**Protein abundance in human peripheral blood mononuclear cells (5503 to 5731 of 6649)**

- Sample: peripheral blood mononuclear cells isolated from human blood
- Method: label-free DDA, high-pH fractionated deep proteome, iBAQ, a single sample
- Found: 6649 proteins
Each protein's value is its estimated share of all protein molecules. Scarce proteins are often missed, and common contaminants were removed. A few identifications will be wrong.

NDUFAF7 (Protein arginine methyltransferase NDUFAF7, mitochondrial) [Q7L592]: 1.7 ppm; USP19 (Ubiquitin carboxyl-terminal hydrolase 19) [O94966]: 1.7 ppm; B3GLCT (Beta-1,3-glucosyltransferase) [Q6Y288]: 1.7 ppm; ACTR5 (Actin-related protein 5) [Q9H9F9]: 1.7 ppm; PGGHG (Protein-glucosylgalactosylhydroxylysine glucosidase) [Q32M88]: 1.7 ppm; MORF4L2 (Mortality factor 4-like protein 2) [Q15014]: 1.7 ppm; MKNK1 (MAP kinase-interacting serine/threonine-protein kinase 1) [Q9BUB5]: 1.7 ppm; ZNFX1 (NFX1-type zinc finger-containing protein 1) [Q9P2E3]: 1.7 ppm; RLIG1 (RNA ligase 1) [Q8N999]: 1.7 ppm; GALNT10 (Polypeptide N-acetylgalactosaminyltransferase 10) [Q86SR1]: 1.7 ppm.
ORC2 (Origin recognition complex subunit 2) [Q13416]: 1.7 ppm; FOXO1 (Forkhead box protein O1) [Q12778]: 1.7 ppm; CCDC92 (Coiled-coil domain-containing protein 92) [Q53HC0]: 1.7 ppm; DNAJB4 (DnaJ homolog subfamily B member 4) [Q9UDY4]: 1.7 ppm; KCTD21 (BTB/POZ domain-containing protein KCTD21) [Q4G0X4]: 1.7 ppm; CMBL (Carboxymethylenebutenolidase homolog) [Q96DG6]: 1.6 ppm; IL18R1 (Interleukin-18 receptor 1) [Q13478]: 1.6 ppm; AP5B1 (AP-5 complex subunit beta-1) [Q2VPB7]: 1.6 ppm; PIK3CA (Phosphatidylinositol 4,5-bisphosphate 3-kinase catalytic subunit alpha isoform) [P42336]: 1.6 ppm; EEF1A2 (Elongation factor 1-alpha 2) [Q05639]: 1.6 ppm.
TRIM59/IFT80 (Tripartite motif-containing protein 59) [Q8IWR1]: 1.6 ppm; TLK2 (Serine/threonine-protein kinase tousled-like 2) [Q86UE8]: 1.6 ppm; OSBPL1A (Oxysterol-binding protein-related protein 1) [Q9BXW6]: 1.6 ppm; TAF5 (Transcription initiation factor TFIID subunit 5) [Q15542]: 1.6 ppm; ITGB7 (Integrin beta-7) [P26010]: 1.6 ppm; SUSD3 (Sushi domain-containing protein 3) [Q96L08]: 1.6 ppm; NKTR (NK-tumor recognition protein) [P30414]: 1.6 ppm; LSM14B (Protein LSM14 homolog B) [Q9BX40]: 1.6 ppm; RHBDF2 (Inactive rhomboid protein 2) [Q6PJF5]: 1.6 ppm; PDGFA (Platelet-derived growth factor subunit A) [P04085]: 1.6 ppm.
POLR1A (DNA-directed RNA polymerase I subunit RPA1) [O95602]: 1.6 ppm; PTRH1 (Peptidyl-tRNA hydrolase) [Q86Y79]: 1.6 ppm; MAPK8 (Mitogen-activated protein kinase 8) [P45983]: 1.6 ppm; ZMIZ2/ZMIZ1 (Zinc finger MIZ domain-containing protein 2) [Q8NF64]: 1.6 ppm; RAPGEF6 (Rap guanine nucleotide exchange factor 6) [Q8TEU7]: 1.6 ppm; NQO1 (NAD(P)H dehydrogenase [quinone] 1) [P15559]: 1.6 ppm; ADAM8 (Disintegrin and metalloproteinase domain-containing protein 8) [P78325]: 1.6 ppm; OSGEPL1 (tRNA N6-adenosine threonylcarbamoyltransferase, mitochondrial) [Q9H4B0]: 1.6 ppm; ZDHHC13 (Palmitoyltransferase ZDHHC13) [Q8IUH4]: 1.6 ppm; SLX9 (Ribosome biogenesis protein SLX9 homolog) [Q9NSI2]: 1.6 ppm.
CD274 (Programmed cell death 1 ligand 1) [Q9NZQ7]: 1.6 ppm; TMLHE (Trimethyllysine dioxygenase, mitochondrial) [Q9NVH6]: 1.6 ppm; GGA2 (ADP-ribosylation factor-binding protein GGA2) [Q9UJY4]: 1.6 ppm; GUF1 (Translation factor GUF1, mitochondrial) [Q8N442]: 1.6 ppm; GCFC2 (Intron Large complex component GCFC2) [P16383]: 1.6 ppm; AXIN1 (Axin-1) [O15169]: 1.6 ppm; LAX1 (Lymphocyte transmembrane adapter 1) [Q8IWV1]: 1.6 ppm; TIMM10B (Mitochondrial import inner membrane translocase subunit Tim10 B) [Q9Y5J6]: 1.6 ppm; KDM8 (Bifunctional peptidase and arginyl-hydroxylase JMJD5) [Q8N371]: 1.6 ppm; BCL2L11 (Bcl-2-like protein 11) [O43521]: 1.6 ppm.
FKBP7 (Peptidyl-prolyl cis-trans isomerase FKBP7) [Q9Y680]: 1.6 ppm; PPFIBP2 (Liprin-beta-2) [Q8ND30]: 1.6 ppm; RNF135 (E3 ubiquitin-protein ligase RNF135) [Q8IUD6]: 1.6 ppm; GALC (Galactocerebrosidase) [P54803]: 1.6 ppm; WDR12 (Ribosome biogenesis protein WDR12) [Q9GZL7]: 1.6 ppm; KLF3 (Krueppel-like factor 3) [P57682]: 1.6 ppm; KCTD6 (BTB/POZ domain-containing protein KCTD6) [Q8NC69]: 1.6 ppm; CRTC1 (CREB-regulated transcription coactivator 1) [Q6UUV9]: 1.6 ppm; ANKRD13D (Ankyrin repeat domain-containing protein 13D) [Q6ZTN6]: 1.6 ppm; SP140L (Nuclear body protein SP140-like protein) [Q9H930]: 1.6 ppm.
IP6K1 (Inositol hexakisphosphate kinase 1) [Q92551]: 1.6 ppm; ATG13 (Autophagy-related protein 13) [O75143]: 1.6 ppm; BIRC2/BIRC3 (Baculoviral IAP repeat-containing protein 2) [Q13490]: 1.6 ppm; FBXO3 (F-box only protein 3) [Q9UK99]: 1.6 ppm; SIRT1 (NAD-dependent protein deacetylase sirtuin-1) [Q96EB6]: 1.6 ppm; CAB39L (Calcium-binding protein 39-like) [Q9H9S4]: 1.6 ppm; UCHL1 (Ubiquitin carboxyl-terminal hydrolase isozyme L1) [P09936]: 1.5 ppm; TEP1 (Telomerase protein component 1) [Q99973]: 1.5 ppm; STBD1 (Starch-binding domain-containing protein 1) [O95210]: 1.5 ppm; HEATR3 (HEAT repeat-containing protein 3) [Q7Z4Q2]: 1.5 ppm.
FAM98C (Protein FAM98C) [Q17RN3]: 1.5 ppm; DNAAF5 (Dynein axonemal assembly factor 5) [Q86Y56]: 1.5 ppm; ELF2 (ETS-related transcription factor Elf-2) [Q15723]: 1.5 ppm; PSMB5 (Proteasome subunit beta type-5) [P28074]: 1.5 ppm; TTC39B (Tetratricopeptide repeat protein 39B) [Q5VTQ0]: 1.5 ppm; STIM2 (Stromal interaction molecule 2) [Q9P246]: 1.5 ppm; ENG (Endoglin) [P17813]: 1.5 ppm; LAMB1 (Laminin subunit beta-1) [P07942]: 1.5 ppm; ERO1B (ERO1-like protein beta) [Q86YB8]: 1.5 ppm; DDX52 (Probable ATP-dependent RNA helicase DDX52) [Q9Y2R4]: 1.5 ppm.
PNMA1 (Paraneoplastic antigen Ma1) [Q8ND90]: 1.5 ppm; TMC8 (Transmembrane channel-like protein 8) [Q8IU68]: 1.5 ppm; COL4A2 (Collagen alpha-2(IV) chain) [P08572]: 1.5 ppm; GLCCI1 (Glucocorticoid-induced transcript 1 protein) [Q86VQ1]: 1.5 ppm; NECAP1 (Adaptin ear-binding coat-associated protein 1) [Q8NC96]: 1.5 ppm; DNAJA4 (DnaJ homolog subfamily A member 4) [Q8WW22]: 1.5 ppm; ADRA2A (Alpha-2A adrenergic receptor) [P08913]: 1.5 ppm; AP5Z1 (AP-5 complex subunit zeta-1) [O43299]: 1.5 ppm; LEMD3 (Inner nuclear membrane protein Man1) [Q9Y2U8]: 1.5 ppm; WRAP53 (Telomerase Cajal body protein 1) [Q9BUR4]: 1.5 ppm.
MICALL2 (MICAL-like protein 2) [Q8IY33]: 1.5 ppm; NSMAF (Protein FAN) [Q92636]: 1.5 ppm; CARD6 (Caspase recruitment domain-containing protein 6) [Q9BX69]: 1.5 ppm; LAPTM5 (Lysosomal-associated transmembrane protein 5) [Q13571]: 1.5 ppm; ALDH7A1 (Alpha-aminoadipic semialdehyde dehydrogenase) [P49419]: 1.5 ppm; SPATA13 (Spermatogenesis-associated protein 13) [Q96N96]: 1.5 ppm; RALGPS2 (Ras-specific guanine nucleotide-releasing factor RalGPS2) [Q86X27]: 1.5 ppm; DDX28 (Probable ATP-dependent RNA helicase DDX28) [Q9NUL7]: 1.5 ppm; KANK2 (KN motif and ankyrin repeat domain-containing protein 2) [Q63ZY3]: 1.5 ppm; GRB10 (Growth factor receptor-bound protein 10) [Q13322]: 1.5 ppm.
RANBP10 (Ran-binding protein 10) [Q6VN20]: 1.5 ppm; DHX37 (Probable ATP-dependent RNA helicase DHX37) [Q8IY37]: 1.5 ppm; CEP44 (Centrosomal protein of 44 kDa) [Q9C0F1]: 1.5 ppm; MFSD2B (Sphingosine-1-phosphate transporter MFSD2B) [A6NFX1]: 1.5 ppm; MKRN2 (E3 ubiquitin-protein ligase makorin-2) [Q9H000]: 1.5 ppm; ARPIN (Arpin) [Q7Z6K5]: 1.5 ppm; RGL2 (Ral guanine nucleotide dissociation stimulator-like 2) [O15211]: 1.5 ppm; FCMR (Immunoglobulin mu Fc receptor) [O60667]: 1.5 ppm; SEC22A (Vesicle-trafficking protein SEC22a) [Q96IW7]: 1.5 ppm; ZC3H6 (Zinc finger CCCH domain-containing protein 6) [P61129]: 1.5 ppm.
WDR47 (WD repeat-containing protein 47) [O94967]: 1.5 ppm; ARHGAP21 (Rho GTPase-activating protein 21) [Q5T5U3]: 1.5 ppm; TRIM27 (Zinc finger protein RFP) [P14373]: 1.5 ppm; KAZN (Kazrin) [Q674X7]: 1.5 ppm; TNS3 (Tensin-3) [Q68CZ2]: 1.4 ppm; GTDC1 (tRNA-queuosine alpha-mannosyltransferase) [Q4AE62]: 1.4 ppm; SH3BP2 (SH3 domain-binding protein 2) [P78314]: 1.4 ppm; SIL1 (Nucleotide exchange factor SIL1) [Q9H173]: 1.4 ppm; DUS3L (tRNA-dihydrouridine(47) synthase [NAD(P)(+)]-like) [Q96G46]: 1.4 ppm; THAP12 (52 kDa repressor of the inhibitor of the protein kinase) [O43422]: 1.4 ppm.
CNOT8 (CCR4-NOT transcription complex subunit 8) [Q9UFF9]: 1.4 ppm; AP5M1 (AP-5 complex subunit mu-1) [Q9H0R1]: 1.4 ppm; TMEM63B (Mechanosensitive cation channel TMEM63B) [Q5T3F8]: 1.4 ppm; ERICH1 (Glutamate-rich protein 1) [Q86X53]: 1.4 ppm; UCK2/UCK1 (Uridine-cytidine kinase 2) [Q9BZX2]: 1.4 ppm; CAMKK2 (Calcium/calmodulin-dependent protein kinase kinase 2) [Q96RR4]: 1.4 ppm; IVNS1ABP (Influenza virus NS1A-binding protein) [Q9Y6Y0]: 1.4 ppm; SLC25A42 (Mitochondrial coenzyme A transporter SLC25A42) [Q86VD7]: 1.4 ppm; IGHD (Immunoglobulin heavy constant delta) [P01880]: 1.4 ppm; WASHC2A (WASH complex subunit 2A) [Q641Q2]: 1.4 ppm.
CCND3 (G1/S-specific cyclin-D3) [P30281]: 1.4 ppm; ATF7IP (Activating transcription factor 7-interacting protein 1) [Q6VMQ6]: 1.4 ppm; CLK3 (Dual specificity protein kinase CLK3) [P49761]: 1.4 ppm; SAMD1 (Sterile alpha motif domain-containing protein 1) [Q6SPF0]: 1.4 ppm; MAK16 (Protein MAK16 homolog) [Q9BXY0]: 1.4 ppm; SLC35D2 (Nucleotide sugar transporter SLC35D2) [Q76EJ3]: 1.4 ppm; PREPL (Prolyl endopeptidase-like) [Q4J6C6]: 1.4 ppm; CACTIN (Splicing factor Cactin) [Q8WUQ7]: 1.4 ppm; ZYG11B (Protein zyg-11 homolog B) [Q9C0D3]: 1.4 ppm; CEP128 (Centrosomal protein of 128 kDa) [Q6ZU80]: 1.4 ppm.
LTN1 (E3 ubiquitin-protein ligase listerin) [O94822]: 1.4 ppm; SCYL3 (Protein-associating with the carboxyl-terminal domain of ezrin) [Q8IZE3]: 1.4 ppm; LIMK1 (LIM domain kinase 1) [P53667]: 1.4 ppm; SESTD1 (SEC14 domain and spectrin repeat-containing protein 1) [Q86VW0]: 1.4 ppm; ARHGEF10L (Rho guanine nucleotide exchange factor 10-like protein) [Q9HCE6]: 1.4 ppm; CAMLG (Guided entry of tail-anchored proteins factor CAMLG) [P49069]: 1.4 ppm; SPIN1 (Spindlin-1) [Q9Y657]: 1.4 ppm; TINF2 (TERF1-interacting nuclear factor 2) [Q9BSI4]: 1.4 ppm; TNFSF13/TNFSF12 (Tumor necrosis factor ligand superfamily member 13) [O75888]: 1.4 ppm; ZNF621 (Zinc finger protein 621) [Q6ZSS3]: 1.4 ppm.
LILRA2 (Leukocyte immunoglobulin-like receptor subfamily A member 2) [Q8N149]: 1.4 ppm; GATB (Glutamyl-tRNA(Gln) amidotransferase subunit B, mitochondrial) [O75879]: 1.4 ppm; LCAT (Phosphatidylcholine-sterol acyltransferase) [P04180]: 1.4 ppm; ORC5 (Origin recognition complex subunit 5) [O43913]: 1.4 ppm; SRFBP1 (Serum response factor-binding protein 1) [Q8NEF9]: 1.4 ppm; EVI5L (EVI5-like protein) [Q96CN4]: 1.4 ppm; LLGL1 (Lethal(2) giant larvae protein homolog 1) [Q15334]: 1.4 ppm; RNF220 (E3 ubiquitin-protein ligase RNF220) [Q5VTB9]: 1.4 ppm; CPN2 (Carboxypeptidase N subunit 2) [P22792]: 1.4 ppm; PRAG1 (Inactive tyrosine-protein kinase PRAG1) [Q86YV5]: 1.4 ppm.
NDUFAF1 (Complex I intermediate-associated protein 30, mitochondrial) [Q9Y375]: 1.4 ppm; SH3PXD2A (SH3 and PX domain-containing protein 2A) [Q5TCZ1]: 1.4 ppm; PFKFB4 (6-phosphofructo-2-kinase/fructose-2,6-bisphosphatase 4) [Q16877]: 1.3 ppm; CLEC16A (Protein CLEC16A) [Q2KHT3]: 1.3 ppm; DERL2 (Derlin-2) [Q9GZP9]: 1.3 ppm; TREM1 (Triggering receptor expressed on myeloid cells 1) [Q9NP99]: 1.3 ppm; TLE4/TLE1 (Transducin-like enhancer protein 4) [Q04727]: 1.3 ppm; PPP4R3B (Serine/threonine-protein phosphatase 4 regulatory subunit 3B) [Q5MIZ7]: 1.3 ppm; FBXW2 (F-box/WD repeat-containing protein 2) [Q9UKT8]: 1.3 ppm; MCTP2 (Multiple C2 and transmembrane domain-containing protein 2) [Q6DN12]: 1.3 ppm.
FCGBP (IgGFc-binding protein) [Q9Y6R7]: 1.3 ppm; C2orf69 (Mitochondrial protein C2orf69) [Q8N8R5]: 1.3 ppm; KLHDC4 (Kelch domain-containing protein 4) [Q8TBB5]: 1.3 ppm; NKRF (NF-kappa-B-repressing factor) [O15226]: 1.3 ppm; CTNNA1 (Catenin alpha-1) [P35221]: 1.3 ppm; NUDT12 (NAD-capped RNA hydrolase NUDT12) [Q9BQG2]: 1.3 ppm; STAP1 (Signal-transducing adaptor protein 1) [Q9ULZ2]: 1.3 ppm; CDK13 (Cyclin-dependent kinase 13) [Q14004]: 1.3 ppm; AKAP1 (A-kinase anchor protein 1, mitochondrial) [Q92667]: 1.3 ppm; NEDD9 (Enhancer of filamentation 1) [Q14511]: 1.3 ppm.
FNDC3A (Fibronectin type-III domain-containing protein 3A) [Q9Y2H6]: 1.3 ppm; PHF1 (PHD finger protein 1) [O43189]: 1.3 ppm; DENND6A (Protein DENND6A) [Q8IWF6]: 1.3 ppm; GTF2H3 (General transcription factor IIH subunit 3) [Q13889]: 1.3 ppm; PFKFB2 (6-phosphofructo-2-kinase/fructose-2,6-bisphosphatase 2) [O60825]: 1.3 ppm; POTEKP (Putative beta-actin-like protein 3) [Q9BYX7]: 1.3 ppm; SLC25A29 (Mitochondrial basic amino acids transporter) [Q8N8R3]: 1.3 ppm; HAUS3 (HAUS augmin-like complex subunit 3) [Q68CZ6]: 1.3 ppm; OGFOD1 (Prolyl 3-hydroxylase OGFOD1) [Q8N543]: 1.3 ppm; FBXO22 (F-box only protein 22) [Q8NEZ5]: 1.3 ppm.
CEP120 (Centrosomal protein of 120 kDa) [Q8N960]: 1.3 ppm; BPTF (Nucleosome-remodeling factor subunit BPTF) [Q12830]: 1.3 ppm; MRPL3 (Large ribosomal subunit protein uL3m) [P09001]: 1.3 ppm; CBLB (E3 ubiquitin-protein ligase CBL-B) [Q13191]: 1.3 ppm; PLCD1 (1-phosphatidylinositol 4,5-bisphosphate phosphodiesterase delta-1) [P51178]: 1.3 ppm; TRIM13 (E3 ubiquitin-protein ligase TRIM13) [O60858]: 1.3 ppm; WDR41 (WD repeat-containing protein 41) [Q9HAD4]: 1.3 ppm; NFE2 (Transcription factor NF-E2 45 kDa subunit) [Q16621]: 1.3 ppm; LILRB1 (Leukocyte immunoglobulin-like receptor subfamily B member 1) [Q8NHL6]: 1.3 ppm; SLC1A4 (Neutral amino acid transporter A) [P43007]: 1.3 ppm.
MOCS3 (Adenylyltransferase and sulfurtransferase MOCS3) [O95396]: 1.3 ppm; AMFR (E3 ubiquitin-protein ligase AMFR) [Q9UKV5]: 1.3 ppm; SP140 (Nuclear body protein SP140) [Q13342]: 1.3 ppm; MAP3K4 (Mitogen-activated protein kinase kinase kinase 4) [Q9Y6R4]: 1.3 ppm; PRSS57 (Serine protease 57) [Q6UWY2]: 1.3 ppm; PIKFYVE (1-phosphatidylinositol 3-phosphate 5-kinase) [Q9Y2I7]: 1.3 ppm; DCUN1D3 (DCN1-like protein 3) [Q8IWE4]: 1.3 ppm; MAP3K3 (Mitogen-activated protein kinase kinase kinase 3) [Q99759]: 1.3 ppm; MTERF4 (Transcription termination factor 4, mitochondrial) [Q7Z6M4]: 1.3 ppm; PPM1M (Protein phosphatase 1M) [Q96MI6]: 1.3 ppm.
IFIT2 (Interferon-induced protein with tetratricopeptide repeats 2) [P09913]: 1.3 ppm; NOL10 (Nucleolar protein 10) [Q9BSC4]: 1.3 ppm; NSD3 (Histone-lysine N-methyltransferase NSD3) [Q9BZ95]: 1.3 ppm; MAU2 (MAU2 chromatid cohesion factor homolog) [Q9Y6X3]: 1.3 ppm; FERRY3 (Ferry endosomal RAB5 effector complex subunit 3) [Q9NQ89]: 1.3 ppm; NCAPD2 (Condensin complex subunit 1) [Q15021]: 1.3 ppm; MAP3K7CL (MAP3K7 C-terminal-like protein) [P57077]: 1.3 ppm; FOXK2 (Forkhead box protein K2) [Q01167]: 1.3 ppm; SIGLEC10 (Sialic acid-binding Ig-like lectin 10) [Q96LC7]: 1.3 ppm; TRANK1 (TPR and ankyrin repeat-containing protein 1) [O15050]: 1.3 ppm.
EPC1 (Enhancer of polycomb homolog 1) [Q9H2F5]: 1.3 ppm; MTR (Methionine synthase) [Q99707]: 1.3 ppm; MYO6 (Unconventional myosin-VI) [Q9UM54]: 1.3 ppm; ST3GAL1 (CMP-N-acetylneuraminate-beta-galactosamide-alpha-2,3-sialyltransferase 1) [Q11201]: 1.3 ppm; PSMG3 (Proteasome assembly chaperone 3) [Q9BT73]: 1.3 ppm; KATNB1 (Katanin p80 WD40 repeat-containing subunit B1) [Q9BVA0]: 1.3 ppm; NUP42 (Nucleoporin NUP42) [O15504]: 1.3 ppm; ITFG2 (KICSTOR complex protein ITFG2) [Q969R8]: 1.3 ppm; HPS6 (BLOC-2 complex member HPS6) [Q86YV9]: 1.3 ppm.